Title: Fatty acid binding protein 3 (FABP3) in Macaca mulatta

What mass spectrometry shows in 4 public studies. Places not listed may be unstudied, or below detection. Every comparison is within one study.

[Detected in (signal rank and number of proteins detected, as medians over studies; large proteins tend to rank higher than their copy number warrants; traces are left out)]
- skeletal muscle — #94 of 2000 (1 study)
- kidney — #230 of 5900 (1 study)
- frontal pole — #300 of 6000 (1 study)
- superior temporal gyrus — #330 of 6000 (1 study)
- hypothalamus — #380 of 6100 (1 study)
- hippocampus — #400 of 5800 (1 study)
- supramarginal gyrus — #460 of 6200 (1 study)
- facial skin — #340 of 3400 (1 study)
- femoral artery — #380 of 3500 (1 study)
- entorhinal cortex — #260 of 1300 (1 study)
- seminal plasma — #320 of 1600 (1 study)
- ovary — #690 of 4400 (1 study)
- adrenal gland — #920 of 7100 (1 study)
- primary visual cortex — #460 of 1200 (1 study)
- dorsolateral prefrontal cortex — #520 of 1100 (1 study)
- femoral vein — #980 of 3300 (1 study)
- pituitary gland — #1500 of 7200 (1 study)
- stomach — #1600 of 6600 (1 study)
- uterus — #1600 of 4800 (1 study)
- skin of back — #1900 of 5300 (1 study)
- cecum — #2300 of 6500 (1 study)
- ileocecum — #2300 of 5300 (1 study)
- spleen — #2600 of 6400 (1 study)
- carotid artery — #2400 of 4500 (1 study)
- fallopian tube — #3000 of 6400 (1 study)
- thyroid gland — #2800 of 5000 (1 study)
- thymus — #3200 of 6800 (1 study)
- aortic arch — #3100 of 4800 (1 study)
- liver — #3100 of 4900 (1 study)
- duodenum — #3800 of 5900 (1 study)

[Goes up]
- gestation day 135 vs day 85, in albumin-depleted amniotic fluid from pregnant rhesus macaques: 1.7x (n=7)